**Mus musculus Ighg – Ig gamma-2A chain C region, A allele**

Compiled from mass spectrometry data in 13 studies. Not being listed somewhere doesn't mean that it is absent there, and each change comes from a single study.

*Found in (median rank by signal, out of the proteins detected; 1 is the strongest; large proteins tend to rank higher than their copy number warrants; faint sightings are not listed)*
* sciatic nerve | #320 of 6700 (2 studies, 300 to 340)
* afferent mesenteric lymph | #120 of 330 (1 study)
* efferent mesenteric lymph | #160 of 350 (1 study)
* tendon | #520 of 2300 (1 study)
* embryo | #1100 of 5700 (1 study)
* ovary | #1500 of 7900 (1 study)
* dorsal root ganglion | #1900 of 8800 (2 studies, 940 to 2900)
* colon (Mus musculus with Citrobacter rodentium) | #1400 of 4700 (1 study)
* paw skin | #1800 of 6900 (2 studies, 1100 to 2400)
* synovial fluid | #1100 of 2000 (1 study)
* brainstem | #1500 of 3300 (1 study)

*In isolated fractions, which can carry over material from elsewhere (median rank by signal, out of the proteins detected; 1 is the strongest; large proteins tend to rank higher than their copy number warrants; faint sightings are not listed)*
* blood plasma, extracellular vesicles | #140 of 1500 (1 study)

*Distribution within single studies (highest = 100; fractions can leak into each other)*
* sciatic nerve 100, paw skin 26, dorsal root ganglion 23, dorsal spinal cord 3

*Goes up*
* aged (24 months) vs young (2 months), in decellularized extracellular matrix of heart tissue from mice: 2.7x (n=3)

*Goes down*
* spared nerve injury vs sham surgery, 14 days after, in sciatic nerve of 4-week-old female mice: 2x (n=5)

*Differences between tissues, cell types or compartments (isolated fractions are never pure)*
* dorsal spinal cord vs dorsal root ganglia, in Mus musculus: 8.2x lower (n=6)